# B4GALT6 (Beta-1,4-galactosyltransferase 6), Homo sapiens

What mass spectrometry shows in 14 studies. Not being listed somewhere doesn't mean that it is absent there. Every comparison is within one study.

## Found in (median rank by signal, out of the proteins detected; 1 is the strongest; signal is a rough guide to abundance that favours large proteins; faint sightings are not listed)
* mobilized peripheral blood CD34+ cells; rank 4100 of 8300 (1 study)
* leukemic stem/progenitor cells; rank 4000 of 7800 (1 study)
* HEK293T cells; rank 5000 of 9300 (2 studies, 4900 to 5200)
* lymphoma cell lines; rank 5100 of 9100 (1 study)
* LS180 cells; rank 5600 of 11000 (1 study)
* MelJuSo cells; rank 4400 of 6700 (1 study)
* RKO cells; rank 4900 of 7400 (1 study)
* MDA-MB-468 cells; rank 6200 of 11000 (1 study)
* HEK293 cells; rank 5400 of 8200 (3 studies, 4100 to 5600)
* SK-MEL-28 cells; rank 6300 of 11000 (1 study)

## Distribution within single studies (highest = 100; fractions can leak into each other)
* MOLT-13 cells 100, CCRF-CEM cells 85, COG-LL-356h cells 37, COG-LL-317 cells 35, down to COG-LL-319h cells 8

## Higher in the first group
* menadione vs untreated [human DU145 prostate cancer cells]: 1.7x (n=4)
* 10 mM FAC with copper vs untreated [human Huh7 hepatoma cells]: 1.6x (n=4)
* EZH2 inhibitor vs DMSO [human OCI-Ly18 diffuse large B cell lymphoma cells]: 2.5x (n=4)
* DOT1L inhibitor plus EZH2 inhibitor vs DMSO [human OCI-Ly18 diffuse large B cell lymphoma cells]: 2.7x (n=4)

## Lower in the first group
* day 7 of neuronal induction vs undifferentiated iPSCs [human iPSC-derived cells carrying doxycycline-inducible NGN2, cultured feeder-free]: quantified only in iPSC (n=3)
* day 14 of neuronal induction vs undifferentiated iPSCs [human iPSC-derived cells carrying doxycycline-inducible NGN2, cultured feeder-free]: quantified only in iPSC (n=3)